## far-2 (Fatty-acid and retinol-binding protein 2), Caenorhabditis elegans

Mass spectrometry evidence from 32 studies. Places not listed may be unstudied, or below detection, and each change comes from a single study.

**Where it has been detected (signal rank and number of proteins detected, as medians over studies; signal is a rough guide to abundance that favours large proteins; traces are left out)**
* gonad	no. 5 of 2500 (1 study)
* intestine	no. 11 of 2100 (1 study)
* whole body	no. 35 of 5100 (9 studies, middle half 22 to 47)
* whole organism	no. 32 of 3800 (7 studies, 2 to 86)
* germline	no. 22 of 720 (1 study)
* larva	no. 110 of 3300 (1 study)
* adult worm	no. 150 of 2100 (1 study)
* L4 larva	no. 230 of 3800 (2 studies, 140 to 330)
* young adult	no. 250 of 3000 (4 studies, 11 to 550)
* whole animal	no. 350 of 4700 (4 studies, 15 to 560)
* whole worm	no. 210 of 1400 (1 study)
* dauer larva	no. 780 of 3100 (1 study)

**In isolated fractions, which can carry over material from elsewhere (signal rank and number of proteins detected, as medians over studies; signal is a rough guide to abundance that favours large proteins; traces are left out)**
* whole-animal lysate, soluble fraction	no. 48 of 4000 (1 study)
* L4 larva, mitochondria	no. 250 of 5900 (1 study)
* whole animal, polysomes	no. 180 of 2900 (1 study)
* whole animal, insoluble fraction	no. 870 of 3900 (1 study)

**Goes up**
* single whole adult Caenorhabditis elegans worms; adult day 10 vs adult day 1: 3.3-fold (n=10)
* single whole adult Caenorhabditis elegans worms; adult day 5 vs adult day 1: 4.3-fold (n=11)
* whole daf-2(e1370) mutant Caenorhabditis elegans larvae; L3 larvae (exiting dauer) vs dauer larvae: 12-fold (n=3)
* insoluble protein aggregates from Caenorhabditis elegans; day 6 vs day 0, wild type: 3.3-fold (n=3)
* whole adult Caenorhabditis elegans worms fed E. coli HT115; tif-1A RNAi vs control RNAi at adult day 12: 1.6-fold (n=5)

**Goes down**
* single whole aged Caenorhabditis elegans worms; mobility class C vs mobility class A: 13-fold (n=10)
* single whole aged Caenorhabditis elegans worms; mobility class C vs mobility class B: 8.3-fold (n=10)
* insoluble fraction of lysate from non-synchronized hsp-17 deletion Caenorhabditis elegans heated at 37 °C; added Sip1 vs no added chaperone: quantified only in lysate alone (n=4)
* whole adult Caenorhabditis elegans worms fed E. coli HT115; ncl-1 RNAi vs control RNAi at adult day 12: 1.5-fold (n=5)
* whole wild-type Caenorhabditis elegans worms grown on E. coli; metformin (100 mM) vs untreated, in wild-type worms: 1.8-fold (n=3)

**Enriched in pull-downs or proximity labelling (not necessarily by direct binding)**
* GFP-Trap pull-downs from Caenorhabditis elegans; GCN-1 pull-down vs N2 control: 6.6-fold (n=3)
* streptavidin pull-downs from whole-worm lysates of Caenorhabditis elegans; SUTU-7::TurboID pull-down vs rab-3 promoter TurboID control pull-down: 4.7-fold (n=3)